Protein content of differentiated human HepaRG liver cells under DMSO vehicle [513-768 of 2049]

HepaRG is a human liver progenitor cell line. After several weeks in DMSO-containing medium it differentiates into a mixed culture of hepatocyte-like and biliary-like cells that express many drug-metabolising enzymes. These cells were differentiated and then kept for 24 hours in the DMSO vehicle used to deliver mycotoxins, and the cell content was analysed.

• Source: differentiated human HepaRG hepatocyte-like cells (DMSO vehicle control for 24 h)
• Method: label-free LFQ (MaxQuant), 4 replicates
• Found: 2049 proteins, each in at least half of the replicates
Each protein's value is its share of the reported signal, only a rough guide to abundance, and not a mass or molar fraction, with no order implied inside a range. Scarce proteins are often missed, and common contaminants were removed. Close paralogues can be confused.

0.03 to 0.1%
• AASS
• ABHD10
• ABRACL
• ACADSB
• ACAP1
• ACO1
• ACP1
• ACSL5
• AK3
• ALCAM
• ALDOC
• ANPEP
• AOX1
• AP3B1
• APEX1
• ATIC
• ATOX1
• ATP1B1
• ATP2A2
• BAAT
• BCKDHA
• BCKDHB
• BTF3
• CA2
• CALU
• CAP1
• CAPNS1
• CAPZA2
• CAPZB
• CCT6A
• CCT8
• CHCHD3
• CNN3
• CPS1
• CRAT
• CSRP1
• CTSZ
• DBT
• DDAH1
• DHRS7
• DLAT
• DNPH1
• DPP3
• EHD1
• EIF1
• EIF1AX/EIF1AY
• EIF4H
• EPHX2
• ETHE1
• FAM114A1
• FAM162A
• FDXR
• FMO3
• FUBP1
• GCHFR
• GCLC
• GCSH
• GPT
• GSR
• HAGH
• HDGF
• HEXB
• HIBCH
• HNRNPH1
• HNRNPU
• HSD17B12
• HSD17B6
• HSDL2
• IARS2
• IDI1
• IMPDH2
• LMAN1
• LRPPRC
• LTA4H
• MPC2
• MPST
• MT-ATP8
• MTHFD1
• NDUFA5
• NDUFB5
• NDUFS1
• NDUFS8
• NONO
• NPC2
• NUTF2
• PA2G4
• PABPC1
• PAFAH1B2
• PC
• PDLIM5
• PGLS
• PHPT1
• PPP2R1A
• PSMA2
• PSMA3
• PSMA4
• PSMC5
• PSMD4
• PTBP1
• QDPR
• RAB10
• RAB11B
• RAB5C
• RAC1/RAC3
• RANBP1
• RCN1
• RNH1
• RPL29
• RPL36AL
• RPL37A
• RPL39P5/RPL39
• RPS27
• RRBP1
• SCCPDH
• SCO1
• SEPTIN9
• SLC25A13
• SLIRP
• SPR
• SRP14
• SSB
• ST13/ST13P5
• SUB1
• SURF4
• TCP1
• TECR
• TIMM8A
• TLN1
• TOMM70
• TP53I3
• UBE2N
• UGP2
• UQCRFS1/UQCRFS1P1

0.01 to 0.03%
• ABCC1
• ACAD10
• ACADL
• ACLY
• ACSL4
• ACTN1
• ACTR1A
• ADH4
• AFG3L2
• ALDH5A1
• ANXA11
• APEH
• APOE
• ARPC3
• ATP6V1A
• BCAT2
• BOLA2
• BSG
• CAPN2
• CBX3
• CKAP4
• CLTA
• COA3
• CPNE3
• CSE1L
• CTSA
• CYB5R1
• CYP4F11
• CYP4F2
• DDX1
• DHCR24
• DHRS4
• DNAJA1
• DTX3L
• DYNC1H1
• ECI1
• ECI2
• EEF1A2
• EIF6
• ERGIC1
• ETFDH
• EZR
• FIS1
• GALE
• GLB1
• GMFB
• GNB1
• GPD1
• GSDME
• GSTT1
• GSTZ1
• HEXA
• HNRNPF
• HTATIP2
• HTRA2
• IDH3G
• IMPA1
• IQGAP1
• IQGAP2
• ISOC2
• LACTB
• LAMP1
• LETM1
• LYPLA2
• MAPK1
• MCEE
• MTARC2
• MTTP
• NAP1L1
• NAXE
• NDUFA10
• NDUFA13
• NDUFA8
• NDUFS2
• NIT2
• NUCB1
• NUDC
• OCIAD1
• OLA1
• ORM1
• PBLD
• PCMT1
• PDCD6IP
• PDZK1
• PGRMC1
• PPP1CB
• PSMB5
• PSMC3
• PSMD11
• PYGL
• RAB7A
• RARS1
• RDX
• RNPEP
• RPN2
• RTCB
• SAMM50
• SARS1
• SCARB2
• SEPTIN11
• SFXN1
• SKP1
• SLC25A10
• SRI
• SRP9
• SRPRB
• SRSF1
• SSBP1
• STIP1
• STOM
• STOML2
• SUCLA2
• TACO1
• TFAM
• TKFC
• TMED7
• TMED9
• TMEM109
• TPD52L2
• TRAP1
• UGT1A1
• VCL
• VTN